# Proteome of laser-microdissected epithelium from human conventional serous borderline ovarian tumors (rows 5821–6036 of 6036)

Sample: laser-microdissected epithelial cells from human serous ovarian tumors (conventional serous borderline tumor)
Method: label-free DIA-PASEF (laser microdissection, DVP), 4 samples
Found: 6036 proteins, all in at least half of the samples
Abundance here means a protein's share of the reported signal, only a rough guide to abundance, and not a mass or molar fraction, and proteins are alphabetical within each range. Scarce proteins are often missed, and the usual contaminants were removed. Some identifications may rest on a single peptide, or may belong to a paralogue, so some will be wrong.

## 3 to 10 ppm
gene	name
ACP6	Lysophosphatidic acid phosphatase type 6
ANKRD13D	Ankyrin repeat domain-containing protein 13D
APOC2	Apolipoprotein C-II
BANP	Protein BANP
DICER1	Endoribonuclease Dicer
DNAJC21	DnaJ homolog subfamily C member 21
ECM1	Extracellular matrix protein 1
EPHA2	Ephrin type-A receptor 2
ESRRA	Steroid hormone receptor ERR1
FIG4	Polyphosphoinositide phosphatase
GET4	Golgi to ER traffic protein 4 homolog
GOLIM4	Golgi integral membrane protein 4
GPR108	Protein GPR108
HEATR6	HEAT repeat-containing protein 6
HRH1	Histamine H1 receptor
KRTCAP3	Keratinocyte-associated protein 3
LAMA4	Laminin subunit alpha-4
LMBRD1	Lysosomal cobalamin transport escort protein LMBD1
LYRM7	Complex III assembly factor LYRM7
MACC1	Metastasis-associated in colon cancer protein 1
MAPKAP1	Target of rapamycin complex 2 subunit MAPKAP1
MYO1F	Unconventional myosin-If
NRP2	Neuropilin-2
NUP42	Nucleoporin NUP42
NVL	Nuclear valosin-containing protein-like
PI4KB	Phosphatidylinositol 4-kinase beta
POMGNT1	Protein O-linked-mannose beta-1,2-N-acetylglucosaminyltransferase 1
RECQL5	ATP-dependent DNA helicase Q5
RRP36	Ribosomal RNA processing protein 36 homolog
TMCO3	Transmembrane and coiled-coil domain-containing protein 3
TNS1	Tensin-1
TTC33	Tetratricopeptide repeat protein 33
USP6NL	USP6 N-terminal-like protein
ZNF414	Zinc finger protein 414
ZNF574	Zinc finger protein 574

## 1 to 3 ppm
gene_name	description
ABCA13	ATP-binding cassette sub-family A member 13
AHDC1	Transcription factor Gibbin
AJUBA	LIM domain-containing protein ajuba
AKIP1	A-kinase-interacting protein 1
ANGEL2	Protein angel homolog 2
ANKRD17	Ankyrin repeat domain-containing protein 17
ANKRD45	Ankyrin repeat domain-containing protein 45
ARB2A	Cotranscriptional regulator ARB2A
ARFGEF3	Brefeldin A-inhibited guanine nucleotide-exchange protein 3
ARHGAP44	Rho GTPase-activating protein 44
ARHGEF18	Rho guanine nucleotide exchange factor 18
ARMC3	Armadillo repeat-containing protein 3
AS3MT	Arsenite methyltransferase
ATF2	Cyclic AMP-dependent transcription factor ATF-2
ATG4C	Cysteine protease ATG4C
ATP6V1C2	V-type proton ATPase subunit C 2
ATP7A	Copper-transporting ATPase 1
BAZ2A	Bromodomain adjacent to zinc finger domain protein 2A
BIN3	Bridging integrator 3
C19orf47	Uncharacterized protein C19orf47
C1orf52	UPF0690 protein C1orf52
C5	Complement C5
C6orf136	Uncharacterized protein C6orf136
CACTIN	Splicing factor Cactin
CASP9	Caspase-9
CCDC181	Coiled-coil domain-containing protein 181
CCN2	CCN family member 2
CEP350	Centrosome-associated protein 350
CEP57	Centrosomal protein of 57 kDa
CFH	Complement factor H
CHEK2	Serine/threonine-protein kinase Chk2
CKMT2	Creatine kinase S-type, mitochondrial
CRYM	Ketimine reductase mu-crystallin
CSPP1	Centrosome and spindle pole-associated protein 1
DLG4	Disks large homolog 4
DMD	Dystrophin
DNAH1	Dynein axonemal heavy chain 1
DNAJC16	DnaJ homolog subfamily C member 16
DPH1	2-(3-amino-3-carboxypropyl)histidine synthase subunit 1
DPH2	2-(3-amino-3-carboxypropyl)histidine synthase subunit 2
DSN1	Kinetochore-associated protein DSN1 homolog
DZIP1L	Cilium assembly protein DZIP1L
ERCC5	DNA excision repair protein ERCC-5
F9	Coagulation factor IX
FAM117B	Protein FAM117B
FBF1	Fas-binding factor 1
FBXO3	F-box only protein 3
FCER1G	High affinity immunoglobulin epsilon receptor subunit gamma
FCHSD1	F-BAR and double SH3 domains protein 1
FERMT1	Fermitin family homolog 1
FMN1	Formin-1
FMOD	Fibromodulin
GAS6	Growth arrest-specific protein 6
GLMN	Glomulin
GPC4	Glypican-4
GUCY1A2	Guanylate cyclase soluble subunit alpha-2
HDAC4	Histone deacetylase 4
HEATR5A	HEAT repeat-containing protein 5A
HECTD4	Probable E3 ubiquitin-protein ligase HECTD4
IFIT1	Antiviral innate immune response effector IFIT1
IGHA2	Immunoglobulin heavy constant alpha 2
IGKV1-6/IGKV1-12/IGKV1-39/…	Immunoglobulin kappa variable 1-6
IGLV3-10	Immunoglobulin lambda variable 3-10
IMPA2	Inositol monophosphatase 2
INTS15	Integrator complex subunit 15
ISLR	Immunoglobulin superfamily containing leucine-rich repeat protein
ITIH5	Inter-alpha-trypsin inhibitor heavy chain H5
KIF6	Kinesin-like protein KIF6
KNDC1	Kinase non-catalytic C-lobe domain-containing protein 1
LAGE3	EKC/KEOPS complex subunit LAGE3
LAMB1	Laminin subunit beta-1
LAMTOR2	Ragulator complex protein LAMTOR2
LLPH	Protein LLP homolog
LZTS2	Leucine zipper putative tumor suppressor 2
MAGED1	Melanoma-associated antigen D1
MALT1	Mucosa-associated lymphoid tissue lymphoma translocation protein 1
MAP2K7	Dual specificity mitogen-activated protein kinase kinase 7
MARF1	Meiosis regulator and mRNA stability factor 1
ME1	NADP-dependent malic enzyme
MELTF	Melanotransferrin
MKKS	Alternative protein MKKS
MYO3B	Myosin-IIIb
NCF1B/NCF1C/NCF1	Putative neutrophil cytosol factor 1B
NCOA6	Nuclear receptor coactivator 6
NIBAN1	Protein Niban 1
NR2C2AP	Nuclear receptor 2C2-associated protein
NR3C1	Glucocorticoid receptor
OAS2	2'-5'-oligoadenylate synthase 2
OGN	Mimecan
OXSM	3-oxoacyl-[acyl-carrier-protein] synthase, mitochondrial
PAEP	Glycodelin
PDE3A	cGMP-inhibited 3',5'-cyclic phosphodiesterase 3A
PHC2	Polyhomeotic-like protein 2
PIEZO1	Piezo-type mechanosensitive ion channel component 1
PLLP	Plasmolipin
PPTC7	Protein phosphatase PTC7 homolog
PRPF18	Pre-mRNA-splicing factor 18
PRSS41/PRSS21	Serine protease 41
PSME4	Proteasome activator complex subunit 4
RAB12	Ras-related protein Rab-12
RAP2A	Ras-related protein Rap-2a
RASA4B/RASA4	Ras GTPase-activating protein 4B
RBSN	Rabenosyn-5
RELB	Transcription factor RelB
RSL24D1	Probable ribosome biogenesis protein RLP24
RSPH14	Radial spoke head 14 homolog
RSRC2	Arginine/serine-rich coiled-coil protein 2
S1PR2	Sphingosine 1-phosphate receptor 2
SAMD4B	Protein Smaug homolog 2
SARM1	NAD(+) hydrolase SARM1
SCYL3	Protein-associating with the carboxyl-terminal domain of ezrin
SDCCAG8	Serologically defined colon cancer antigen 8
SDF4	45 kDa calcium-binding protein
SDK1	Protein sidekick-1
SERPINA4	Kallistatin
SERPINA5	Plasma serine protease inhibitor
SH3YL1	SH3 domain-containing YSC84-like protein 1
SIRT6	NAD-dependent protein deacylase sirtuin-6
SLC25A35	Solute carrier family 25 member 35
SLC48A1	Heme transporter HRG1
SNRPF	Small nuclear ribonucleoprotein F
SOD3	Extracellular superoxide dismutase [Cu-Zn]
SRP19	Signal recognition particle 19 kDa protein
STAU2	Double-stranded RNA-binding protein Staufen homolog 2
STX3	Syntaxin-3
TCTN1	Tectonic-1
THADA	tRNA (32-2'-O)-methyltransferase regulator THADA
TJAP1	Tight junction-associated protein 1
TMEM132A	Transmembrane protein 132A
TMEM47	Transmembrane protein 47
TMEM59	Transmembrane protein 59
TNFAIP8L1	Tumor necrosis factor alpha-induced protein 8-like protein 1
TNIP1	TNFAIP3-interacting protein 1
TNRC6B	Trinucleotide repeat-containing gene 6B protein
TNS2	Tensin-2
TRIM16	Tripartite motif-containing protein 16
TSC1	Hamartin
TSPYL1	Testis-specific Y-encoded-like protein 1
UHRF1	E3 ubiquitin-protein ligase UHRF1
USP43	Ubiquitin carboxyl-terminal hydrolase 43
VPS37B	Vacuolar protein sorting-associated protein 37B
VRK2	Serine/threonine-protein kinase VRK2
XYLB	Xylulose kinase
ZNF217	Zinc finger protein 217
ZNF250	Zinc finger protein 250
ZNF384	Zinc finger protein 384
ZNF600	Zinc finger protein 600
ZSWIM8	Zinc finger SWIM domain-containing protein 8

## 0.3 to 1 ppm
symbol	protein
ANO9	Anoctamin-9
ARK2N	Protein ARK2N
BCAS3	BCAS3 microtubule associated cell migration factor
CAPN8	Isoform of A6NHC0, Calpain-8
CARD9	Caspase recruitment domain-containing protein 9
CEP120	Centrosomal protein of 120 kDa
CNOT4	CCR4-NOT transcription complex subunit 4
DDX55	ATP-dependent RNA helicase DDX55
EHD3	EH domain-containing protein 3
FAM177A1	Protein FAM177A1
GPR180	Integral membrane protein GPR180
HLTF	Helicase-like transcription factor
ICOSLG	ICOS ligand
LGALSL	Galectin-related protein
LPAR1	Lysophosphatidic acid receptor 1
LRRC23	Leucine-rich repeat-containing protein 23
MAGI1	Membrane-associated guanylate kinase, WW and PDZ domain-containing protein 1
MAP9	Microtubule-associated protein 9
NOTCH3	Neurogenic locus notch homolog protein 3
PPP1R3G	Protein phosphatase 1 regulatory subunit 3G
SCAPER	S phase cyclin A-associated protein in the endoplasmic reticulum
SCRN3	Secernin-3
SLC39A14	Metal cation symporter ZIP14
SMG9	Nonsense-mediated mRNA decay factor SMG9
STAB1	Stabilin-1
TBC1D20	TBC1 domain family member 20
TIMM10B	Mitochondrial import inner membrane translocase subunit Tim10 B
TOP3B	DNA topoisomerase 3-beta-1
TRIP13	Pachytene checkpoint protein 2 homolog
TTC39C	Tetratricopeptide repeat protein 39C
VWA1	von Willebrand factor A domain-containing protein 1

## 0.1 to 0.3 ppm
gene_name	name
TFAP4	Transcription factor AP-4
WRAP73	WD repeat-containing protein WRAP73